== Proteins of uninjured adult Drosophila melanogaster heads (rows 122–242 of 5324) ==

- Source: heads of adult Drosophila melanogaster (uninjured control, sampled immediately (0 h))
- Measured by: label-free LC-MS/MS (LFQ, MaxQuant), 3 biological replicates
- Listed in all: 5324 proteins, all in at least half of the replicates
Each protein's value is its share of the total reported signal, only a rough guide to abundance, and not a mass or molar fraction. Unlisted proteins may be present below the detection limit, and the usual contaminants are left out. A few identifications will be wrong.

rank	gene	description	amount (ppm)
122	CaMKII	Calcium/calmodulin-dependent protein kinase II, isoform J	1500
123	dp	Dumpy, isoform Q	1500
124	Act57B	Actin-57B	1500
125	Lam	Lamin Dm0	1500
126	Vha68-1	V-type proton ATPase catalytic subunit A isoform 1	1500
127	Gbeta13F	Guanine nucleotide-binding protein subunit beta-1	1400
128	Alat	alanine transaminase	1400
129	Vajk3	HL02234p	1400
130	prom	Prominin, isoform D	1400
131	Fer1HCH	Ferritin heavy chain	1400
132	Hsp60A	Heat shock protein 60A	1400
133	Got2	Aspartate aminotransferase	1400
134	Pdhb	Pyruvate dehydrogenase E1 component subunit beta, mitochondrial	1400
135	Pgi	Glucose-6-phosphate isomerase	1400
136	CRMP	dihydropyrimidinase	1400
137	Cyt-c-p	Cytochrome c-2	1400
138	ninaE	Opsin Rh1	1400
139	Acp65Aa	Cuticle protein ACP65A	1400
140	Cam	Calmodulin	1300
141	Prx2	Peroxiredoxin 2	1300
142	Trxr1	Thioredoxin reductase 1, mitochondrial	1300
143	Cpr76Bd	Cuticular protein 76Bd, isoform B	1300
144	Tsf1	Transferrin	1300
145	Msp300	Muscle-specific protein 300 kDa	1300
146	fax	Failed axon connections	1300
147	His1	Histone H1	1300
148	ATPCL	ATP-citrate synthase	1300
149	Cat	Catalase	1300
150	COX4	Cytochrome c oxidase subunit 4, isoform A	1300
151	Gasp	Gasp, isoform A	1300
152	Men-b	Malic enzyme	1200
153	Scsalpha1	Succinate--CoA ligase [ADP/GDP-forming] subunit alpha, mitochondrial	1200
154	Mdh1	Malate dehydrogenase	1200
155	CG1648	CG1648, isoform A	1200
156	Fum1	fumarate hydratase	1200
157	l(1)G0334	Pyruvate dehydrogenase E1 component subunit alpha	1200
158	inaD	Inactivation-no-after-potential D protein	1200
159	Cpr66D	Cuticular protein 66D	1200
160	Galphaq	G protein alpha q subunit	1200
161	Nrg	Neuroglian	1200
162	CG5028-RC	CG5028, isoform A	1100
163	Sap47	Synapse-associated protein of 47 kDa	1100
164	Dlst	Dihydrolipoyllysine-residue succinyltransferase component of 2-oxoglutarate dehydrogenase complex, mitochondrial	1100
165	Men	Malic enzyme	1100
166	Idh3b	CG6439, isoform A	1100
167	Obp44a	Odorant-binding protein 44a, isoform A	1100
168	se	Pyrimidodiazepine synthase	1100
169	LanA	Laminin subunit alpha	1100
170	scu	3-hydroxyacyl-CoA dehydrogenase type-2	1100
171	Tps1	BcDNA.GH08860	1100
172	RpL4	Large ribosomal subunit protein uL4	1100
173	tsr	Cofilin/actin-depolymerizing factor homolog	1100
174	Clect27	C-type lectin 27kD, isoform A	1100
175	Galphao	G protein alpha o subunit	1100
176	Cpr64Ac	Cuticular protein 64Ac	1100
177	scaf	Inactive serine protease scarface	1100
178	Cpr49Aa	Cuticular protein 49Aa	1100
179	CG45076	Uncharacterized protein CG45076	1100
180	Mlc1	Myosin light chain alkali	1100
181	wal	Walrus, isoform A	1100
182	Gs1	Glutamine synthetase 1, mitochondrial	1100
183	Rtnl1	Reticulon-like protein	1100
184	CG7072	GEO11286p1	1000
185	His2Av	Histone H2A.v	1000
186	Cbp53E	Calbindin-32	1000
187	awd	Nucleoside diphosphate kinase	1000
188	Prx5	Peroxiredoxin-5	1000
189	Hsp23	Heat shock protein 23	1000
190	Syn	Synapsin, isoform D	1000
191	CG42367-RB	Uncharacterized protein	1000
192	BG:DS00180.2	Vajk1, isoform B	1000
193	Hsc70-3	Endoplasmic reticulum chaperone BiP	1000
194	trp	Transient receptor potential protein	990
195	Vha26	V-type proton ATPase subunit E	960
196	CG1732	Transporter	960
197	Vajk4	LD27203p	950
198	Calr	Calreticulin	950
199	Uba1	E1 ubiquitin-activating enzyme	950
200	Mitofilin	MICOS complex subunit MIC60	940
201	eIF4A	Eukaryotic initiation factor 4A	940
202	eys	Protein eyes shut	930
203	Dap160	Dynamin associated protein 160, isoform G	930
204	Idgf4	Chitinase-like protein Idgf4	910
205	wupA	Troponin I	900
206	CG6329	CG6329, isoform A	900
207	Obsc	Protein Obscurin	900
208	CG6020-RA	NADH dehydrogenase [ubiquinone] 1 alpha subcomplex subunit 9, mitochondrial	890
209	Nurf-38	Nucleosome remodeling factor-38kD, isoform B	890
210	Fkbp12	Peptidyl-prolyl cis-trans isomerase Fkbp12	880
211	Bacc	Bacchus	880
212	zip	Zipper, isoform C	880
213	RFeSP	Cytochrome b-c1 complex subunit Rieske, mitochondrial	880
214	Pka-R2	cAMP-dependent protein kinase type II regulatory subunit	870
215	ATPsynB	ATP synthase subunit b, mitochondrial	860
216	Zasp52	Z band alternatively spliced PDZ-motif protein 52, isoform X	860
217	slik	Sterile20-like kinase, isoform F	860
218	cher	Filamin-A	850
219	ERp60	Protein disulfide-isomerase	850
220	anon-WO0140519.181	Otopetrin-like a, isoform D	840
221	AP-1-2beta	AP complex subunit beta	840
222	AP-2alpha	AP-2 complex subunit alpha	840
223	Q8MMD3	Epidermal growth factor receptor pathway substrate clone 15, isoform C	830
224	Gapdh1	Glyceraldehyde-3-phosphate dehydrogenase 1	830
225	ND-51	NADH dehydrogenase [ubiquinone] flavoprotein 1, mitochondrial	820
226	Ppn	Papilin	820
227	Gpo-1	Glycerol-3-phosphate dehydrogenase	820
228	TwdlT	LP07342p	820
229	CG7461-RB	CG7461, isoform B	820
230	Zasp66	GH19182p	820
231	Glt	Glutactin	820
232	jdp	J domain-containing protein	810
233	AnxB9	Annexin B9	810
234	AcCoAS	Acetyl-coenzyme A synthetase	800
235	Cyt-c1	Cytochrome c1, isoform A	800
236	Mcad	Medium-chain specific acyl-CoA dehydrogenase, mitochondrial	800
237	inaC	Protein kinase C, eye isozyme	790
238	Hsc70Cb	Hsc70Cb, isoform A	790
239	bdl	Protein borderless	790
240	igl	Igloo, isoform A	790
241	Ssadh	Succinate-semialdehyde dehydrogenase	780
242	RpS4	Small ribosomal subunit protein eS4	780